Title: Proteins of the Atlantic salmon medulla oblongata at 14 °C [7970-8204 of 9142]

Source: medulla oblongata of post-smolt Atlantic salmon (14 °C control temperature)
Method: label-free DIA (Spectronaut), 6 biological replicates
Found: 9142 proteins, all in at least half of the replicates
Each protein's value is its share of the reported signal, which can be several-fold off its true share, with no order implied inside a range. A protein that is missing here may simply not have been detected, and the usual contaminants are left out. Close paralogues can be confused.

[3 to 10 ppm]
ap4b1 (AP-4 complex subunit beta-1); aplf (Aprataxin and PNK-like factor isoform X1); atg16l1 (Autophagy-related protein 16-1 isoform X1); atp5sl (ATP synthase subunit s-like protein isoform X1); cnot8 (poly(A)-specific ribonuclease); cntn5 (Contactin-5); CRK (Adapter molecule crk); cssa25h3orf38 (Uncharacterized protein C3orf38 homolog isoform X1); CTBP2 (C-terminal-binding protein 2).
DUS12 (protein-tyrosine-phosphatase); edil3 (EGF-like repeat and discoidin I-like domain-containing protein 3 isoform X1); fis1 (Mitochondrial fission 1 protein); FL2D (Pre-mRNA-splicing regulator WTAP); FRI3 (Ferritin); golga5 (Golgin subfamily A member 5); gstt2b (glutathione transferase); k6pp (ATP-dependent 6-phosphofructokinase); kiaa0100 (Protein KIAA0100 homolog isoform X1).
kiaa1324 (UPF0577 protein KIAA1324 homolog isoform X1); Lhx3 (LIM/homeobox protein Lhx3); LOC100380671 (Atlastin-2 isoform X1); LOC106561677 (Calcium/calmodulin-dependent protein kinase type 1D-like); LOC106562238 (THAP domain-containing protein 11-like); LOC106562779 (Secretory carrier-associated membrane protein); LOC106562840 (Phosphatidylinositol 4-phosphate 5-kinase-like protein 1 isoform X1); LOC106562943 (Dedicator of cytokinesis protein 1-like); LOC106563019 (Tenascin-like isoform X1).
LOC106563395 (Trimethyllysine dioxygenase, mitochondrial); LOC106563427 (Disks large homolog 4-like isoform X1); LOC106564162 (Myosin heavy chain, fast skeletal muscle-like isoform X2); LOC106564481 (Ribonuclease); LOC106564604 (Protein transport protein SEC23); LOC106564691 (VPS10 domain-containing receptor SorCS3-like isoform X1); LOC106564956 (Keratin, type I cytoskeletal 18-A-like); LOC106565499 (Synaptoporin-like); LOC106565735 (Eukaryotic translation initiation factor 4E type 3 isoform X1).
LOC106566345 (Methyl-CpG-binding protein 2-like); LOC106566407 (Copine-5-like isoform X1); LOC106566460 (Ubiquitin carboxyl-terminal hydrolase 19-like isoform X1); LOC106567438 (Ubiquitin-like domain-containing CTD phosphatase 1); LOC106567637 (Hypoxia up-regulated protein 1-like isoform X1); LOC106567908 (Nuclear pore complex protein Nup98-Nup96); LOC106568224 (Homeobox-containing protein 1-like isoform X1); LOC106568989 (Transcription initiation factor IIB); LOC106569317 (RING-type E3 ubiquitin transferase).
LOC106569519 (Endophilin-A2-like isoform X1); LOC106570622 (CD5 antigen-like isoform X1); LOC106570898 (BMP-2-inducible protein kinase-like isoform X1); LOC106571670 (RNA-binding protein 25-like isoform X1); LOC106571929 (Opioid growth factor receptor-like); LOC106572102 (Laminin subunit beta-2-like isoform X1); LOC106572259 (Protein bassoon-like isoform X1); LOC106572634 (Fibrous sheath CABYR-binding protein-like isoform X1); LOC106573187 (Bcl-2-like protein 13).
LOC106573516 (Pro-cathepsin H-like); LOC106574066 (Polypyrimidine tract-binding protein 1-like isoform X1); LOC106575396 (Uncharacterized protein C1orf43-like isoform X3); LOC106575548 (Prostaglandin F2 receptor negative regulator-like); LOC106575761 (CCR4-NOT transcription complex subunit 10); LOC106575984 (Proton myo-inositol cotransporter-like); LOC106576802 (Regulator of microtubule dynamics protein 2-like isoform X1); LOC106578208 (Zinc finger protein 574-like); LOC106578890 (Snaclec 1-like).
LOC106579689 (V-set and transmembrane domain-containing protein 2A-like); LOC106579886 (U5 small nuclear ribonucleoprotein 200 kDa helicase); LOC106581003 (Tripartite motif-containing protein 3-like isoform X1); LOC106581036 (Carboxypeptidase D-like isoform X1); LOC106581185 (Dynactin subunit 3-like); LOC106581345 (Protocadherin Fat 3-like); LOC106582936 (Inter-alpha-trypsin inhibitor heavy chain H3-like isoform X1); LOC106583050 (28S ribosomal protein S16, mitochondrial-like); LOC106586133 (Nidogen-1-like).
LOC106586213 (Lupus La protein homolog B-like); LOC106587192 (Dickkopf-related protein 3-like); LOC106587652 (Paired amphipathic helix protein Sin3a-like isoform X1); LOC106588449 (Protein shisa-7-like isoform X1); LOC106588805 (Chondroitin sulfate proteoglycan 5-like isoform X1); LOC106589205 (Delphilin-like); LOC106589513 (C-Jun-amino-terminal kinase-interacting protein 4-like isoform X1); LOC106589927 (Probable vesicular acetylcholine transporter-A); LOC106591640 (28S ribosomal protein S29, mitochondrial-like).
LOC106592481 (Sister chromatid cohesion protein PDS5 homolog A-like); LOC106592921 (Uncharacterized protein LOC106592921); LOC106593169 (Neuroblastoma-amplified sequence-like); LOC106593404 (Non-syndromic hearing impairment protein 5 homolog); LOC106598107 (Probable G-protein coupled receptor 158); LOC106599535 (PERQ amino acid-rich with GYF domain-containing protein 2-like isoform X1); LOC106600051 (CUGBP Elav-like family member 5 isoform X1); LOC106601055 (Integrator complex subunit 1-like); LOC106601210 (Heme-binding protein 1-like).
LOC106601997 (Oxidoreductase GLYR1 isoform X1); LOC106602765 (F-box only protein 41-like); LOC106603597 (Solute carrier family 12 member 9-like); LOC106604387 (Syntaxin-5-like); LOC106605297 (Uncharacterized protein LOC106605297); LOC106606607 (Nuclear pore complex protein Nup85); LOC106607600 (Adenosine 3'-phospho 5'-phosphosulfate transporter 1-like isoform X1); LOC106608066 (Phosphoinositide phospholipase C); LOC106608720 (Protein MB21D2-like).
LOC106608984 (Uncharacterized protein apold1b isoform X8); LOC106609163 (Lymphoid-restricted membrane protein-like); LOC106609499 (Eukaryotic peptide chain release factor GTP-binding subunit ERF3A-like); LOC106610019 (Arfaptin-1-like isoform X1); LOC106610756 (Rab3 GTPase-activating protein non-catalytic subunit-like isoform X1); LOC106610811 (Histone deacetylase); LOC106612637 (non-specific serine/threonine protein kinase); LOC106612721 (Biogenesis of lysosome-related organelles complex 1 subunit 3); LOC106612970 (CXADR-like membrane protein).
LOC106613083 (A-kinase anchor protein 1, mitochondrial-like isoform X1); LOC106613947 (Protein Hook homolog 1-like); MRE11 (Double-strand break repair protein); nck2 (Cytoplasmic protein); P49946 (Ferritin, heavy subunit); pbx3 (Pre-B-cell leukemia transcription factor 3 isoform X1); pde4b (Phosphodiesterase); PGS2 (Decorin); PK1IP (p21-activated protein kinase-interacting protein 1-like).
PLAK (Junction plakoglobin); prcp (Lysosomal Pro-X carboxypeptidase); qsox2 (Sulfhydryl oxidase); RT63 (Mitochondrial ribosomal protein 63); rundc3a (RUN domain-containing protein 3A); S25BP (Biogenesis of lysosome-related organelles complex 1 subunit 7); sgsm3 (RUN and TBC1 domain-containing protein 3); tgfbi (Transforming growth factor-beta-induced protein ig-h3 precursor); THOC4 (THO complex subunit 4).
VAMP3 (Vesicle-associated membrane protein 3); vstm2b (V-set and transmembrane domain-containing protein 2B); wdr81 (WD repeat-containing protein 81); zn576 (Zinc finger protein 576 isoform X1).

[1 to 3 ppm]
anapc4 (Anaphase-promoting complex subunit 4); arhgap21 (Rho GTPase-activating protein 21 isoform X1); ATP23 (Mitochondrial inner membrane protease ATP23); cfhr5 (complement factor H-related protein 5); CJ125 (FucU homolog); cssa24h9orf64 (Queuosine salvage protein); dcakd (Dephospho-CoA kinase domain-containing protein); depdc5 (DEP domain-containing protein 5 isoform X1); DJC17 (DnaJ homolog subfamily C member 17); fgfr2 (Fibroblast growth factor receptor); galns (N-acetylgalactosamine-6-sulfatase).
galnt5 (Polypeptide N-acetylgalactosaminyltransferase); gnl3l (Guanine nucleotide-binding protein-like 3-like protein); ipo11 (Importin-11); kiaa1147 (DENN domain-containing protein 11); lig3 (DNA ligase); LOC100136496 (Optineurin); LOC100136587 (Mx3 protein); LOC100380741 (Protein kinase C-binding protein NELL2); LOC101448032 (Alpha-mannosidase); LOC106560365 (Desmoplakin-like isoform X1); LOC106563135 (Histone-lysine N-methyltransferase EHMT1-like isoform X1).
LOC106563497 (Protein phosphatase 1 regulatory subunit 14B-like); LOC106563760 (Stress-activated protein kinase JNK); LOC106565346 (peptidylprolyl isomerase); LOC106565448 (Cyclin-dependent kinase 4-like); LOC106566001 (Hepatocyte growth factor-like protein isoform X1); LOC106566878 (Cyclin-dependent kinase 11B-like isoform X1); LOC106566903 (V-set and transmembrane domain-containing protein 2-like protein); LOC106566908 (6-phosphofructo-2-kinase/fructose-2, 6-bisphosphatase 2-like); LOC106566909 (Complement receptor type 2-like isoform X1); LOC106566956 (Ribosomal RNA-processing protein 4); LOC106567088 (SAP domain-containing ribonucleoprotein-like isoform X2).
LOC106568944 (Regulator of nonsense transcripts 1 isoform X1); LOC106569368 (Uncharacterized protein LOC106569368 isoform X1); LOC106570032 (Palmitoyl-protein thioesterase 1-like); LOC106570524 (Tax1-binding protein 1 homolog A-like); LOC106570679 (Uncharacterized protein LOC106570679 isoform X1); LOC106571353 (protein-tyrosine-phosphatase); LOC106572778 (Polypyrimidine tract-binding protein 3-like); LOC106573071 (Lamina-associated polypeptide 2, isoform beta-like); LOC106573211 (F-box/LRR-repeat protein 14-like); LOC106574031 (Fatty-acid amide hydrolase 1-like); LOC106574151 (PDZ domain-containing protein GIPC3-like isoform X1).
LOC106574153 (protein-tyrosine-phosphatase); LOC106575466 (TRAF2 and NCK-interacting protein kinase-like); LOC106575915 (Zinc finger CCCH domain-containing protein 13-like isoform X4); LOC106576169 (Lipase maturation factor); LOC106576670 (Transmembrane protein 178B); LOC106576708 (Uncharacterized protein LOC106576708); LOC106576880 (Inactive tyrosine-protein kinase 7-like); LOC106577792 (39S ribosomal protein L52, mitochondrial); LOC106577883 (Carboxylic ester hydrolase); LOC106577923 (Phosphatidylinositol-3,5-bisphosphate 3-phosphatase); LOC106578893 (Transmembrane protein 94 isoform X1).
LOC106579837 (Vinexin-like isoform X1); LOC106580504 (Protein DEK-like isoform X1); LOC106580513 (Tetraspanin-15-like isoform X1); LOC106581839 (Mannose-1-phosphate guanyltransferase alpha-A-like isoform X1); LOC106582583 (Thioredoxin domain-containing protein 3 homolog); LOC106583964 (Prothymosin alpha-A-like isoform X1); LOC106584179 (Protein SZT2-like isoform X1); LOC106584534 (Golgi apparatus protein 1); LOC106584593 (protein-tyrosine-phosphatase); LOC106584997 (MORC family CW-type zinc finger protein 2A-like); LOC106585010 (THO complex subunit 5 homolog).
LOC106589071 (Myosin-11-like isoform X1); LOC106589900 (Brain-specific angiogenesis inhibitor 1-associated protein 2); LOC106590114 (Sickle tail protein homolog isoform X1); LOC106590191 (Serine/threonine-protein kinase PRP4 homolog); LOC106590894 (Tumor protein D52-like); LOC106591022 (Gasdermin PUB domain-containing protein); LOC106595452 (Mitotic spindle assembly checkpoint protein MAD1-like); LOC106596114 (Coiled-coil domain-containing protein 127 isoform X1); LOC106596415 (TRPM8 channel-associated factor homolog); LOC106597789 (Alpha-2-macroglobulin-like); LOC106599140 (Holocytochrome c-type synthase).
LOC106599243 (Testis-expressed sequence 2 protein-like); LOC106602561 (Sorbin and SH3 domain-containing protein 2-like); LOC106602767 (Protein PAT1 homolog 1-like); LOC106603263 (Roundabout homolog 2-like isoform X1); LOC106603542 (52 kDa repressor of the inhibitor of the protein kinase-like); LOC106606701 (L-methionine (R)-S-oxide reductase); LOC106606791 (Zinc finger SWIM domain-containing protein 8-like isoform X1); LOC106608832 (Tetratricopeptide repeat protein 5-like isoform X1); LOC106608975 (NACHT, LRR and PYD domains-containing protein 1-like isoform X1); LOC106611674 (Selenoprotein H-like); LOC106612042 (Glypican-3-like).
LOC106612102 (Cathepsin F-like isoform X1); LOC106612109 (Muscleblind-like protein 3 isoform X1); LOC106612307 (Uncharacterized protein LOC106612307 isoform X1); LOC106612855 (Exportin-5-like); LOC106613279 (Acetyl-coenzyme A transporter 1-like); lxn (Latexin isoform X1); MAPK2 (non-specific serine/threonine protein kinase); MCM3 (DNA replication licensing factor MCM3); meaf6 (Chromatin modification-related protein MEAF6); nisch (Nischarin); pdli2 (PDZ and LIM domain protein 2 isoform X2).
PKZ (DsRNA activated Z-DNA binding protein kinase); RIOK3 (Serine/threonine-protein kinase RIO3); RRAGA (Ras-related GTP-binding protein); RT06 (28S ribosomal protein S6, mitochondrial); S7A6O (Probable RNA polymerase II nuclear localization protein SLC7A6OS); smchd1 (Structural maintenance of chromosomes flexible hinge domain-containing protein 1 isoform X1).